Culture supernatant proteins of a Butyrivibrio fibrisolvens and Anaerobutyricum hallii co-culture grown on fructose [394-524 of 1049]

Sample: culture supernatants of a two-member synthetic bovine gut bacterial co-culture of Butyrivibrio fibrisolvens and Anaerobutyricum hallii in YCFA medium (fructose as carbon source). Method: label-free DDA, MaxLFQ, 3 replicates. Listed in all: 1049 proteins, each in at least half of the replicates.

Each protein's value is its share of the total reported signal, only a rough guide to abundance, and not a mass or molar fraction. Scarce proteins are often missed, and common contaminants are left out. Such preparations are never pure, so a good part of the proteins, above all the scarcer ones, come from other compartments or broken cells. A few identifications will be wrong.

Rank	Gene or accession	Protein name	Organism	Share (%)	Detected in
394	SHI90054.1	UDP-N-acetylmuramoylalanyl-D-glutamate--2,6-diaminopimelate ligase	Butyrivibrio fibrisolvens	0.041	3/3
395	CS5D02G425100.1.cds1			0.041	2/3
396	SHH43197.1	TIGR03943 family protein	Butyrivibrio fibrisolvens	0.041	3/3
397	SHJ03756.1	dTDP-4-dehydrorhamnose 3,5-epimerase	Butyrivibrio fibrisolvens	0.041	3/3
398	WP_021908062.1	50S ribosomal protein L17		0.04	3/3
399	WP_096238863.1	glutamate--tRNA ligase	Anaerobutyricum hallii	0.04	3/3
400	WP_096239235.1	FGGY-family carbohydrate kinase		0.04	3/3
401	SHH89231.1	Sugar kinase of the NBD/HSP70 family, may contain an N-terminal HTH domain	Butyrivibrio fibrisolvens	0.039	3/3
402	SHI23204.1	ATP phosphoribosyltransferase	Butyrivibrio fibrisolvens	0.039	3/3
403	SHI53803.1	UDP-N-acetylglucosamine/UDP-N-acetylgalactosaminediphosphorylase	Butyrivibrio fibrisolvens	0.039	3/3
404	WP_096239360.1	alpha-hydroxy-acid oxidizing protein		0.039	3/3
405	SHI15958.1	chaperonin GroES	Butyrivibrio fibrisolvens	0.039	3/3
406	SHI03142.1	Radical SAM superfamily enzyme YgiQ, UPF0313 family	Butyrivibrio fibrisolvens	0.038	3/3
407	WP_096239447.1	beta-ketoacyl-ACP synthase II		0.038	3/3
408	SHI29587.1	5'-nucleotidase /3'-nucleotidase /exopolyphosphatase	Butyrivibrio fibrisolvens	0.038	3/3
409	SHI20062.1	D-alanine-D-alanine ligase	Butyrivibrio fibrisolvens	0.038	3/3
410	SHH84648.1	Transglutaminase-like superfamily protein	Butyrivibrio fibrisolvens	0.038	3/3
411	SHH94044.1	probable phosphoglycerate mutase	Butyrivibrio fibrisolvens	0.038	3/3
412	WP_096241521.1	HPr(Ser) kinase/phosphatase	Anaerobutyricum hallii	0.037	3/3
413	SHI29155.1	carbohydrate diacid regulator	Butyrivibrio fibrisolvens	0.037	3/3
414	SHI23198.1	ATP phosphoribosyltransferase regulatory subunit	Butyrivibrio fibrisolvens	0.037	3/3
415	WP_096239069.1	1-phosphofructokinase	Anaerobutyricum hallii	0.037	3/3
416	SHH85878.1	Beta-xylosidase	Butyrivibrio fibrisolvens	0.037	3/3
417	SHI03632.1	UDP-N-acetylglucosamine 4-epimerase	Butyrivibrio fibrisolvens	0.036	3/3
418	SHI47303.1	phosphoribosylformylglycinamidine synthase	Butyrivibrio fibrisolvens	0.036	3/3
419	SHH88629.1	peptidase T	Butyrivibrio fibrisolvens	0.035	3/3
420	SHI93598.1	hypothetical protein SAMN02745229_03861	Butyrivibrio fibrisolvens	0.034	3/3
421	SHI17362.1	flagellin	Butyrivibrio fibrisolvens	0.034	2/3
422	WP_096241119.1	adenylate kinase		0.034	3/3
423	WP_096241302.1	propanediol/glycerol family dehydratase medium subunit	Anaerobutyricum hallii	0.034	3/3
424	WP_096239593.1	histidinol dehydrogenase		0.034	3/3
425	SHI47346.1	carbamoyl-phosphate synthase small subunit	Butyrivibrio fibrisolvens	0.034	3/3
426	SHH12371.1	ABC-type glycerol-3-phosphate transport system, substrate-binding protein	Butyrivibrio fibrisolvens	0.033	3/3
427	WP_096241254.1	formate C-acetyltransferase	Anaerobutyricum hallii	0.033	3/3
428	SHH43614.1	small subunit ribosomal protein S20	Butyrivibrio fibrisolvens	0.033	3/3
429	SHI91511.1	Putative TM nitroreductase	Butyrivibrio fibrisolvens	0.033	3/3
430	SHI03517.1	hypothetical protein SAMN02745229_01335	Butyrivibrio fibrisolvens	0.033	3/3
431	SHI11229.1	molecular chaperone HtpG	Butyrivibrio fibrisolvens	0.033	3/3
432	SHI24461.1	indolepyruvate ferredoxin oxidoreductase beta subunit	Butyrivibrio fibrisolvens	0.033	3/3
433	SHH88963.1	hypothetical protein SAMN02745229_01087	Butyrivibrio fibrisolvens	0.033	3/3
434	SHI26994.1	SSU ribosomal protein S10P	Butyrivibrio fibrisolvens	0.032	3/3
435	WP_096239677.1	transporter substrate-binding domain-containing protein	Anaerobutyricum hallii	0.032	3/3
436	SHI20366.1	GDP-L-fucose synthase	Butyrivibrio fibrisolvens	0.032	3/3
437	SHI32867.1	hypothetical protein SAMN02745229_02916	Butyrivibrio fibrisolvens	0.032	3/3
438	SHH54030.1	cell division protein FtsZ	Butyrivibrio fibrisolvens	0.032	3/3
439	SHI24512.1	phenylalanyl-tRNA synthetase, alpha subunit	Butyrivibrio fibrisolvens	0.032	3/3
440	SHH46515.1	lactaldehyde reductase	Butyrivibrio fibrisolvens	0.032	3/3
441	SHH68480.1	galactokinase	Butyrivibrio fibrisolvens	0.032	3/3
442	WP_096239673.1	maltodextrin glucosidase	Anaerobutyricum hallii	0.032	2/3
443	WP_096239010.1	threonine--tRNA ligase	Anaerobutyricum hallii	0.032	3/3
444	SHI23304.1	large subunit ribosomal protein L21	Butyrivibrio fibrisolvens	0.032	3/3
445	SHI70475.1	XTP/dITP diphosphohydrolase	Butyrivibrio fibrisolvens	0.031	3/3
446	SHI27010.1	large subunit ribosomal protein L23	Butyrivibrio fibrisolvens	0.031	3/3
447	SHI03810.1	dTDP-4-amino-4,6-dideoxygalactose transaminase	Butyrivibrio fibrisolvens	0.031	3/3
448	SHI58143.1	LD-carboxypeptidase LdcB, LAS superfamily	Butyrivibrio fibrisolvens	0.031	3/3
449	AVO74968.1	acyl-CoA dehydrogenase, short-chain specific	Megasphaera elsdenii	0.03	2/3
450	SHJ01108.1	hypothetical protein SAMN02745229_03969	Butyrivibrio fibrisolvens	0.03	3/3
451	WP_096239489.1	UMP kinase		0.03	3/3
452	SHH70451.1	L-ribulose-5-phosphate 4-epimerase	Butyrivibrio fibrisolvens	0.03	3/3
453	WP_021906200.1	type III pantothenate kinase		0.03	3/3
454	SHH03981.1	glucose-1-phosphate adenylyltransferase	Butyrivibrio fibrisolvens	0.03	3/3
455	WP_021907382.1	carbamoyl phosphate synthase small subunit		0.03	3/3
456	WP_096240479.1	phosphoglycerate dehydrogenase		0.03	3/3
457	SHI50256.1	glutamate racemase	Butyrivibrio fibrisolvens	0.03	3/3
458	SHI59001.1	translation initiation factor IF-2	Butyrivibrio fibrisolvens	0.03	3/3
459	SHI23160.1	hypothetical protein SAMN02745229_02248	Butyrivibrio fibrisolvens	0.03	3/3
460	SHH54163.1	UDP-N-acetylmuramoylalanine--D-glutamate ligase	Butyrivibrio fibrisolvens	0.03	3/3
461	SHI15143.1	homoserine O-succinyltransferase	Butyrivibrio fibrisolvens	0.029	3/3
462	WP_021906989.1	3-phosphoserine/phosphohydroxythreonine transaminase		0.029	3/3
463	SHI18616.1	dihydroneopterin aldolase / 2-amino-4-hydroxy-6-hydroxymethyldihydropteridine diphosphokinase	Butyrivibrio fibrisolvens	0.029	3/3
464	SHJ10246.1	glutamine synthetase	Butyrivibrio fibrisolvens	0.029	3/3
465	SHH55110.1	PmbA protein	Butyrivibrio fibrisolvens	0.029	3/3
466	SHI15155.1	DNA ligase (NAD+)	Butyrivibrio fibrisolvens	0.029	3/3
467	WP_021908347.1	riboflavin synthase	Anaerobutyricum hallii	0.029	3/3
468	SHH12883.1	oligoendopeptidase F	Butyrivibrio fibrisolvens	0.029	3/3
469	WP_021907269.1	argininosuccinate lyase		0.028	3/3
470	WP_021907837.1	30S ribosomal protein S5		0.028	3/3
471	WP_096239389.1	type I glutamate--ammonia ligase	Anaerobutyricum hallii	0.028	3/3
472	SHI10847.1	Threonine dehydrogenase	Butyrivibrio fibrisolvens	0.028	3/3
473	SHH48654.1	L-threonine aldolase	Butyrivibrio fibrisolvens	0.028	3/3
474	SHI52269.1	peptidyl-prolyl cis-trans isomerase B (cyclophilin B)	Butyrivibrio fibrisolvens	0.028	3/3
475	SHI70019.1	ABC transporter	Butyrivibrio fibrisolvens	0.028	3/3
476	SHI95652.1	asparagine synthase (glutamine-hydrolysing)	Butyrivibrio fibrisolvens	0.028	3/3
477	SHH03162.1	chorismate synthase	Butyrivibrio fibrisolvens	0.028	3/3
478	WP_096239596.1	alanine--tRNA ligase	Anaerobutyricum hallii	0.028	3/3
479	WP_096239875.1	dihydropteroate synthase	Anaerobutyricum hallii	0.028	3/3
480	SHI03499.1	HAD-superfamily phosphatase, subfamily IIIC/FkbH-like domain-containing protein	Butyrivibrio fibrisolvens	0.028	3/3
481	SHI03706.1	UDP-N-acetyl-D-galactosamine dehydrogenase	Butyrivibrio fibrisolvens	0.028	3/3
482	SHI36110.1	uncharacterized protein SAMN02745229_02969	Butyrivibrio fibrisolvens	0.027	3/3
483	SHI03775.1	carbamoyl-phosphate synthase large subunit	Butyrivibrio fibrisolvens	0.027	3/3
484	SHI47113.1	Glycosidase	Butyrivibrio fibrisolvens	0.027	3/3
485	SHI26080.1	S-ribosylhomocysteine lyase /quorum-sensing autoinducer 2 (AI-2) synthesis protein LuxS	Butyrivibrio fibrisolvens	0.027	3/3
486	WP_021907261.1	3-isopropylmalate dehydrogenase		0.027	3/3
487	SHH48201.1	uridine phosphorylase	Butyrivibrio fibrisolvens	0.027	3/3
488	SHI47034.1	arabinogalactan oligomer / maltooligosaccharide transport system permease protein	Butyrivibrio fibrisolvens	0.027	3/3
489	SHI39633.1	methylenetetrahydrofolate dehydrogenase (NADP+) / methenyltetrahydrofolate cyclohydrolase	Butyrivibrio fibrisolvens	0.027	3/3
490	SHI20554.1	hypothetical protein SAMN02745229_02067	Butyrivibrio fibrisolvens	0.027	3/3
491	SHI94539.1	amino acid adenylation domain-containing protein	Butyrivibrio fibrisolvens	0.027	3/3
492	SHI26057.1	CubicO group peptidase, beta-lactamase class C family	Butyrivibrio fibrisolvens	0.027	3/3
493	SHI29737.1	alpha-L-fucosidase	Butyrivibrio fibrisolvens	0.026	3/3
494	SHI42133.1	oligopeptide transport system substrate-binding protein	Butyrivibrio fibrisolvens	0.026	3/3
495	SHI42067.1	23S rRNA (cytosine1962-C5)-methyltransferase	Butyrivibrio fibrisolvens	0.026	3/3
496	WP_096238873.1	methionine--tRNA ligase	Anaerobutyricum hallii	0.026	3/3
497	WP_096241301.1	diol dehydratase small subunit	Anaerobutyricum hallii	0.026	3/3
498	SHI69635.1	starch phosphorylase	Butyrivibrio fibrisolvens	0.026	3/3
499	WP_096239577.1	indolepyruvate oxidoreductase subunit beta	Anaerobutyricum hallii	0.026	3/3
500	SHI55562.1	alpha-N-arabinofuranosidase	Butyrivibrio fibrisolvens	0.026	3/3
501	WP_096238994.1	ornithine carbamoyltransferase		0.026	3/3
502	WP_096239610.1	transcription termination/antitermination protein NusA	Anaerobutyricum hallii	0.026	3/3
503	SHI59363.1	peptide chain release factor 3	Butyrivibrio fibrisolvens	0.026	3/3
504	SHI27026.1	large subunit ribosomal protein L22	Butyrivibrio fibrisolvens	0.026	3/3
505	SHH69790.1	ribulose-phosphate 3-epimerase	Butyrivibrio fibrisolvens	0.026	3/3
506	WP_096238879.1	lysine--tRNA ligase		0.026	3/3
507	SHI77667.1	acetolactate synthase, small subunit	Butyrivibrio fibrisolvens	0.026	3/3
508	WP_096241378.1	UDP-N-acetylmuramate--L-alanine ligase	Anaerobutyricum hallii	0.026	3/3
509	WP_096239855.1	aspartate--tRNA ligase		0.026	3/3
510	SHH88205.1	dUTP pyrophosphatase	Butyrivibrio fibrisolvens	0.026	3/3
511	WP_096240385.1	SEC-C domain-containing protein		0.025	3/3
512	SHH68075.1	3'-5' exoribonuclease	Butyrivibrio fibrisolvens	0.025	3/3
513	SHI28314.1	Methyltransferase domain-containing protein	Butyrivibrio fibrisolvens	0.025	3/3
514	WP_096239006.1	Asp-tRNA(Asn)/Glu-tRNA(Gln) amidotransferase subunit GatB	Anaerobutyricum hallii	0.025	3/3
515	SHJ00265.1	hypothetical protein SAMN02745229_03958	Butyrivibrio fibrisolvens	0.025	3/3
516	SHI27048.1	small subunit ribosomal protein S17	Butyrivibrio fibrisolvens	0.025	2/3
517	SHH03942.1	glucose-1-phosphate adenylyltransferase	Butyrivibrio fibrisolvens	0.025	3/3
518	SHH89259.1	putative multiple sugar transport system ATP-binding protein	Butyrivibrio fibrisolvens	0.025	3/3
519	SHH48798.1	GTP-binding protein	Butyrivibrio fibrisolvens	0.025	3/3
520	SHH83840.1	tryptophan synthase beta chain	Butyrivibrio fibrisolvens	0.025	3/3
521	SHI20117.1	putative hydrolase	Butyrivibrio fibrisolvens	0.025	3/3
522	SHI20726.1	ribosomal protein L11 methyltransferase	Butyrivibrio fibrisolvens	0.025	3/3
523	WP_096239388.1	carbamoyl-phosphate synthase large subunit	Anaerobutyricum hallii	0.024	3/3
524	WP_021907828.1	50S ribosomal protein L4		0.024	3/3